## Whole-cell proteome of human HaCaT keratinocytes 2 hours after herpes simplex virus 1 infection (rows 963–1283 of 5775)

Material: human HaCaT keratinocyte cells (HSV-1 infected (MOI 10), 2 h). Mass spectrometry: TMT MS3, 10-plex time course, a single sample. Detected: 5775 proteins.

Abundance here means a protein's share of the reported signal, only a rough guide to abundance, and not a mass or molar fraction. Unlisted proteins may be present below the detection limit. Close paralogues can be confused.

* AFAP1L2  270 ppm
* STAT3  270 ppm
* ADK  270 ppm
* TAF15  270 ppm
* BCAR1  270 ppm
* KIF2C  270 ppm
* AHSA1  270 ppm
* NUP133  270 ppm
* CDV3  270 ppm
* KIF15  270 ppm
* PMM2  270 ppm
* G6PD  270 ppm
* PSMA2  270 ppm
* RPS6KA1  270 ppm
* ARHGAP29  270 ppm
* EFL1  270 ppm
* GSR  270 ppm
* LRRC47  270 ppm
* NT5DC1  270 ppm
* COX6C  270 ppm
* MCTS1  270 ppm
* TACC2  260 ppm
* SART1  260 ppm
* SUGP1  260 ppm
* CBX5  260 ppm
* RBM26  260 ppm
* YBX1  260 ppm
* LARP4B  260 ppm
* GPD2  260 ppm
* TRIP12  260 ppm
* GNL3  260 ppm
* APEX1  260 ppm
* PPID  260 ppm
* ITPA  260 ppm
* CC2D1A  260 ppm
* SPCS2  260 ppm
* APMAP  260 ppm
* PSPC1  260 ppm
* RAB3GAP1  260 ppm
* LETM1  260 ppm
* KIF21A  260 ppm
* EXOC4  260 ppm
* COX4I1  260 ppm
* RHOC  260 ppm
* ZC3H18  260 ppm
* CPSF6  260 ppm
* UBR5  260 ppm
* ADSL  260 ppm
* RAE1  260 ppm
* STMN1  260 ppm
* ATP5PD  260 ppm
* SCP2  260 ppm
* NOMO2  260 ppm
* WDR43  260 ppm
* MRPS31  260 ppm
* LACTB2  260 ppm
* EHD2  260 ppm
* RSF1  260 ppm
* SCFD1  260 ppm
* CLASP1  260 ppm
* ARHGEF2  260 ppm
* ERO1A  260 ppm
* HMGB3  260 ppm
* DNAJC2  260 ppm
* PUS7  260 ppm
* YME1L1  260 ppm
* SCYL2  260 ppm
* IST1  260 ppm
* ALDOC  260 ppm
* STK3  250 ppm
* PSMD7  250 ppm
* ADRM1  250 ppm
* OGA  250 ppm
* TIAL1  250 ppm
* ATP6V1A  250 ppm
* C19orf53  250 ppm
* RDH11  250 ppm
* PLS1  250 ppm
* TCEA1  250 ppm
* KNTC1  250 ppm
* DLAT  250 ppm
* TXLNA  250 ppm
* PSMD6  250 ppm
* EPS15L1  250 ppm
* LPCAT2  250 ppm
* NOL11  250 ppm
* RPS25  250 ppm
* PHF5A  250 ppm
* STK10  250 ppm
* LSG1  250 ppm
* TTC1  250 ppm
* CAB39  250 ppm
* TUBB  250 ppm
* ACP1  250 ppm
* RAP1B  250 ppm
* NOC2L  250 ppm
* RAD23B  250 ppm
* SLC4A1AP  250 ppm
* PTPN11  250 ppm
* XPNPEP1  250 ppm
* SEC23B  250 ppm
* PSMA6  250 ppm
* RO60  250 ppm
* DHX30  250 ppm
* CMAS  250 ppm
* GFPT1  250 ppm
* HSPA2  250 ppm
* TTLL12  250 ppm
* MRPL11  250 ppm
* EXOC7  250 ppm
* LIG3  250 ppm
* UGDH  250 ppm
* FHL2  250 ppm
* CD9  250 ppm
* SRRM2  250 ppm
* SERPINB8  250 ppm
* EDC4  250 ppm
* MRE11  250 ppm
* IDH3A  240 ppm
* HDGFL2  240 ppm
* UBE2N  240 ppm
* COLGALT1  240 ppm
* NDC80  240 ppm
* OPTN  240 ppm
* DHFR  240 ppm
* DUT  240 ppm
* CYCS  240 ppm
* SERPINB1  240 ppm
* MRPL48  240 ppm
* TNIK  240 ppm
* VWA8  240 ppm
* TRMT5  240 ppm
* PHF6  240 ppm
* PPP6C  240 ppm
* ASNS  240 ppm
* CBX3  240 ppm
* DNAAF5  240 ppm
* EXOC5  240 ppm
* ZC3HAV1  240 ppm
* TLN2  240 ppm
* RBM39  240 ppm
* KPNA2  240 ppm
* PRKAA1  240 ppm
* THOC2  240 ppm
* CAPZA1  240 ppm
* SLC25A3  240 ppm
* UQCRC2  240 ppm
* ERC1  240 ppm
* LRRC40  240 ppm
* FAM120A  240 ppm
* NOP16  240 ppm
* CBR1  240 ppm
* HMGN2  240 ppm
* VASP  240 ppm
* SURF6  240 ppm
* CEP55  240 ppm
* SNRNP40  240 ppm
* UTP6  240 ppm
* EFHD2  240 ppm
* GTF2F1  240 ppm
* CCDC86  240 ppm
* LAMP1  240 ppm
* DDX42  240 ppm
* RBM10  240 ppm
* MYDGF  240 ppm
* MAPRE2  230 ppm
* SKP1  230 ppm
* ATP1B1  230 ppm
* RAB14  230 ppm
* PCNP  230 ppm
* NFS1  230 ppm
* SEC63  230 ppm
* PACSIN2  230 ppm
* CHMP4B  230 ppm
* SARNP  230 ppm
* BIRC6  230 ppm
* DIAPH3  230 ppm
* CTNNBL1  230 ppm
* COG2  230 ppm
* BAG3  230 ppm
* TNC  230 ppm
* AKAP1  230 ppm
* NPLOC4  230 ppm
* FLOT2  230 ppm
* MYCBP2  230 ppm
* CSTF2T  230 ppm
* SAP18  230 ppm
* PPP5C  230 ppm
* RTF1  230 ppm
* CUL3  230 ppm
* C9orf78  230 ppm
* PCID2  230 ppm
* ENSA  230 ppm
* PAPSS1  230 ppm
* C6orf132  230 ppm
* CALML3  230 ppm
* PCBP2  230 ppm
* CTNNB1  230 ppm
* SPTBN2  230 ppm
* MAD1L1  230 ppm
* IPO7  230 ppm
* DNAJC3  230 ppm
* ITPR3  230 ppm
* FERMT1  230 ppm
* PTBP1  230 ppm
* SNX5  230 ppm
* TSR1  230 ppm
* NANS  230 ppm
* SOD1  230 ppm
* MAP7D3  230 ppm
* STRAP  230 ppm
* SMCHD1  230 ppm
* ARPC2  230 ppm
* BASP1  230 ppm
* MYO1D  230 ppm
* ATRX  230 ppm
* CLUH  230 ppm
* GDI1  230 ppm
* TBL3  230 ppm
* G3BP2  230 ppm
* USP15  230 ppm
* EPS8L2  230 ppm
* NUP50  230 ppm
* VPS53  230 ppm
* HIBCH  230 ppm
* ERLIN1  230 ppm
* STX5  230 ppm
* PARN  230 ppm
* YKT6  230 ppm
* AP3D1  220 ppm
* NUP155  220 ppm
* RUFY1  220 ppm
* HNRNPH3  220 ppm
* SLC25A13  220 ppm
* PKN2  220 ppm
* CASK  220 ppm
* AP1G1  220 ppm
* BPTF  220 ppm
* RTF2  220 ppm
* ACAD9  220 ppm
* CIT  220 ppm
* IDH3B  220 ppm
* TNS3  220 ppm
* MTPAP  220 ppm
* SMS  220 ppm
* SRSF5  220 ppm
* ASH2L  220 ppm
* ELOB  220 ppm
* GAPVD1  220 ppm
* ELOA  220 ppm
* IMPDH1  220 ppm
* SRP9  220 ppm
* UTP4  220 ppm
* EPCAM  220 ppm
* COL17A1  220 ppm
* NUFIP2  220 ppm
* FANCI  220 ppm
* IFIT3  220 ppm
* EIF2B3  220 ppm
* FAM111B  220 ppm
* TIMM44  220 ppm
* HIBADH  220 ppm
* KMT2A  220 ppm
* MYO5A  220 ppm
* DNAJB11  220 ppm
* VRK1  220 ppm
* RBM19  220 ppm
* TIPRL  220 ppm
* MTHFD1L  220 ppm
* RBM14  220 ppm
* U2AF2  220 ppm
* CRYZ  220 ppm
* ZC3H4  220 ppm
* ADIRF  220 ppm
* NAP1L4  220 ppm
* ADNP  220 ppm
* PLXNB2  220 ppm
* DNAJC19  220 ppm
* FAM83B  220 ppm
* DPP3  220 ppm
* DNAJA1  220 ppm
* EMC1  220 ppm
* SPTLC1  210 ppm
* IRF6  210 ppm
* MRRF  210 ppm
* HECTD1  210 ppm
* ARHGAP18  210 ppm
* CRIP1  210 ppm
* SDHB  210 ppm
* SKIC3  210 ppm
* MLEC  210 ppm
* WNK1  210 ppm
* PIK3C2A  210 ppm
* POLD1  210 ppm
* EHBP1  210 ppm
* MCMBP  210 ppm
* SEH1L  210 ppm
* BRD4  210 ppm
* BICD2  210 ppm
* IL18  210 ppm
* DOCK7  210 ppm
* DENR  210 ppm
* FAM3C  210 ppm
* SUPT5H  210 ppm
* RPL38  210 ppm
* PLOD3  210 ppm
* PARP4  210 ppm
* KIF14  210 ppm
* KIF3B  210 ppm
* MRPS22  210 ppm
* PSMD4  210 ppm
* RAB10  210 ppm
* SYK  210 ppm
* H2BC26  210 ppm
* SGTA  210 ppm
* DYNLL1  210 ppm
* HNRNPUL1  210 ppm
* JPT1  210 ppm
* NFKB2  210 ppm
* INPP4B  210 ppm
* BOP1  210 ppm